**CG3683 – NADH dehydrogenase [ubiquinone] 1 alpha subcomplex subunit 8, Drosophila melanogaster**

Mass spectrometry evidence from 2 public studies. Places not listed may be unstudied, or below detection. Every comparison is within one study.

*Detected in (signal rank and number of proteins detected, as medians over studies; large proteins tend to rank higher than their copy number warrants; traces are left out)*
whole body [no. 380 of 3100 (1 study)]
female reproductive tract [no. 360 of 1700 (1 study)]
male accessory gland [no. 580 of 1500 (1 study)]